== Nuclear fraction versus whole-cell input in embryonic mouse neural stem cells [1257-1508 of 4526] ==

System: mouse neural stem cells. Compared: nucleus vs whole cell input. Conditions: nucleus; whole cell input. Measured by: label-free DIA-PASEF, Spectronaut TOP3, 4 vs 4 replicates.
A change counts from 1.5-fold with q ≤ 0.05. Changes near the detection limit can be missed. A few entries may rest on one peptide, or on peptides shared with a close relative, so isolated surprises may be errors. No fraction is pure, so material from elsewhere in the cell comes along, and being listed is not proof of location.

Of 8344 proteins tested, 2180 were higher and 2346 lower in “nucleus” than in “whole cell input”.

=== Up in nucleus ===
gene	factor	consistent replicates
Flot1	3.3x	4/4
Rcor3	3.3x	4/4
Terf2ip	3.3x	4/4
Gtf2ird1	3.3x	4/4
Hnrnph1	3.3x	4/4
Brca1	3.3x	4/4
Kdm1a	3.3x	4/4
Snrpa	3.3x	4/4
Tmem237	3.3x	4/4
Sf3b4	3.3x	4/4
Gpc1	3.3x	4/4
Rfx1	3.3x	4/4
Polr1e	3.3x	4/4
Wbp11	3.3x	4/4
Rrp12	3.3x	4/4
Tfcp2	3.3x	4/4
Orc5	3.3x	4/4
Q80WR5	3.3x	4/4
Rbbp5	3.3x	4/4
Zc3h11a	3.3x	4/4
Kif4	3.3x	4/4
Ubp1	3.3x	4/4
Chd9	3.3x	4/4
Igfbp7	3.2x	4/4
Lef1	3.2x	4/4
Col6a1	3.2x	4/4
Grik2	3.2x	4/4
Zic5	3.2x	3/3
Alg12	3.2x	3/3
Znf536	3.2x	4/4
Sfmbt1	3.2x	4/4
Cenpi	3.2x	4/4
Crnkl1	3.2x	4/4
Aebp2	3.2x	4/4
Evl	3.2x	4/4
Cdh4	3.2x	4/4
Taf6	3.2x	4/4
Hnrnpab	3.2x	4/4
Esrra	3.2x	4/4
Zbtb22	3.2x	4/4
Znf48	3.2x	4/4
Cstf2t	3.2x	4/4
Ddx42	3.2x	4/4
Phf12	3.2x	4/4
Foxc1	3.2x	4/4
Afap1l1	3.2x	4/4
Pax6	3.2x	4/4
Znf219	3.2x	4/4
Ylpm1	3.2x	4/4
Ankrd11	3.2x	4/4
Hnrnpm	3.2x	4/4
Syncrip	3.2x	4/4
Ildr2	3.2x	4/4
Ca14	3.2x	4/4
Ppwd1	3.2x	4/4
Meis3	3.2x	4/4
Rcor1	3.2x	4/4
Polr2a	3.2x	4/4
Tshz1	3.2x	4/4
Polr2g	3.2x	4/4
Sgf29	3.2x	4/4
Gtf2i	3.2x	4/4
Inava	3.2x	2/2
Pcgf2	3.2x	4/4
Cyp2e1	3.2x	3/3
Homez	3.2x	4/4
Jmjd1c	3.2x	4/4
Tfip11	3.2x	4/4
Fundc1	3.2x	4/4
Mrrf	3.2x	4/4
Paxbp1	3.2x	4/4
Fip1l1	3.2x	4/4
Rfx3	3.2x	4/4
LRWD1	3.1x	4/4
Nup35	3.1x	4/4
L3mbtl3	3.1x	4/4
U2surp	3.1x	4/4
Sema7a	3.1x	4/4
Pacrgl	3.1x	4/4
Isyna1	3.1x	4/4
Men1	3.1x	4/4
Nsl1	3.1x	4/4
Rai1	3.1x	4/4
Noc4l	3.1x	4/4
Zbtb17	3.1x	4/4
Cenpc	3.1x	4/4
Kmt2c	3.1x	4/4
Zdhhc5	3.1x	4/4
Nup160	3.1x	4/4
Pnkp	3.1x	4/4
Morc3	3.1x	4/4
Dpf3	3.1x	4/4
Srbd1	3.1x	4/4
Mcrs1	3.1x	4/4
Gtf2h1	3.1x	4/4
Birc5	3.1x	4/4
Lyar	3.1x	4/4
Mn1	3.1x	4/4
Cep83	3.1x	4/4
Kdm4c	3.1x	4/4
Tmem138	3.1x	4/4
Plcb1	3.1x	4/4
Tinf2	3.1x	4/4
Enox2	3.1x	4/4
Ints10	3.1x	4/4
Nr2f2	3.1x	4/4
Sf3b6	3.1x	4/4
Tcf7	3.1x	4/4
Nol11	3.1x	4/4
Cisd3	3.1x	4/4
Zfp27	3.1x	3/3
Znf711	3.1x	4/4
Msl2	3.1x	4/4
Cenpe	3.1x	4/4
Srpra	3.1x	4/4
Neurod1	3.1x	4/4
Ddx5	3.1x	4/4
Utp14a	3.1x	4/4
Mysm1	3.1x	4/4
Kdelr2	3.1x	4/4
Med26	3.1x	4/4
Zscan20	3.1x	4/4
Lpar1	3.1x	4/4
Gmeb1	3.1x	4/4
Rad50	3.1x	4/4
Cacng8	3.1x	2/2

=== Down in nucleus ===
gene name	factor	consistent replicates
Nudt1	4x	2/2
Nudcd2	4x	4/4
Ctps2	4x	4/4
Pde1b	4x	4/4
Ppp1r11	4x	4/4
Romo1	4x	3/3
Hsp90ab1	4x	4/4
Rps11	4x	4/4
Gse1	4x	4/4
Eif2b2	4x	4/4
Trmt5	4x	3/3
Apaf1	4x	4/4
Smoc1	4x	4/4
Trnt1	4x	4/4
Snap47	4x	4/4
Dpysl3	4x	4/4
Mtpn	4x	4/4
Acbd6	4x	4/4
Arhgap28	4x	3/3
Sbno1	4x	4/4
Xpnpep1	4x	4/4
Sars1	3.9x	4/4
Ptpn6	3.9x	3/3
Ppp2r2a	3.9x	4/4
Prpsap1	3.9x	4/4
Rpl24	3.9x	4/4
Tigar	3.9x	3/3
Tbc1d17	3.9x	4/4
Brat1	3.9x	3/3
Serpinb6	3.9x	3/3
Prmt7	3.9x	4/4
Pdcd6	3.9x	4/4
Dis3l2	3.9x	4/4
Klhl22	3.9x	4/4
Hspa4	3.9x	4/4
Pus10	3.9x	4/4
Lypla2	3.9x	4/4
Lsm12	3.9x	4/4
Ublcp1	3.9x	4/4
Usp5	3.9x	4/4
Psma7	3.9x	4/4
Pfdn5	3.9x	4/4
Tsc22d1	3.9x	3/3
Lrrc58	3.9x	4/4
Gfpt1	3.9x	4/4
Eef2	3.9x	4/4
Pym1	3.9x	4/4
Vps4b	3.9x	4/4
Thop1	3.9x	4/4
Pcyt1a	3.9x	4/4
Pten	3.9x	4/4
Cfdp1	3.9x	4/4
Rimoc1	3.9x	4/4
Ubr4	3.9x	4/4
Mars1	3.9x	4/4
Eif3g	3.9x	4/4
Wdr4	3.9x	4/4
Mvk	3.9x	3/3
Snx1	3.9x	4/4
Leprotl1	3.8x	3/3
Yrdc	3.8x	3/3
Aarsd1	3.8x	4/4
Gpx1	3.8x	4/4
Tsr2	3.8x	4/4
Akt1	3.8x	4/4
Ppm1e	3.8x	4/4
Gpsm1	3.8x	4/4
Pdlim1	3.8x	2/2
Otub2	3.8x	4/4
Gtpbp1	3.8x	4/4
Hddc2	3.8x	4/4
Pik3c3	3.8x	4/4
Eif2b4	3.8x	4/4
Cog5	3.8x	3/3
Rplp2	3.8x	4/4
Dnaaf5	3.8x	3/3
Nherf1	3.8x	4/4
Psmb1	3.8x	4/4
Pdcd6ip	3.8x	4/4
Ube2q1	3.8x	4/4
Lgals1	3.8x	4/4
Psmc5	3.8x	4/4
Vps4a	3.8x	4/4
Rnf126	3.8x	4/4
Eif3m	3.8x	4/4
Eif2b5	3.8x	4/4
Pcyt2	3.8x	4/4
Psmd11	3.8x	4/4
Ppp1r1a	3.8x	3/3
Psma2	3.8x	4/4
Pex7	3.7x	3/3
Mettl2	3.7x	4/4
Psme3	3.7x	4/4
Vcpip1	3.7x	4/4
Dohh	3.7x	2/2
Otulin	3.7x	3/3
Kbtbd4	3.7x	2/2
Aimp2	3.7x	4/4
Ppm1a	3.7x	4/4
Trafd1	3.7x	3/3
Usp15	3.7x	4/4
Ccdc25	3.7x	4/4
Gmds	3.7x	4/4
Glul	3.7x	4/4
Ercc6l	3.7x	4/4
Tango2	3.7x	4/4
Eif2b1	3.7x	4/4
Rps27a	3.7x	4/4
Nub1	3.7x	4/4
Commd5	3.7x	4/4
Inpp5f	3.7x	4/4
Naa50	3.7x	4/4
Lypla1	3.7x	4/4
Gpn2	3.7x	4/4
Fntb	3.7x	4/4
Psmd3	3.7x	4/4
Nrbp1	3.7x	4/4
Sod1	3.7x	4/4
Rbm12	3.7x	4/4
Sh3bgrl3	3.7x	3/3
Ykt6	3.7x	4/4
Nudt9	3.7x	3/3
S100a11	3.7x	4/4
Cse1l	3.7x	4/4
Tut1	3.7x	4/4
Gga1	3.7x	4/4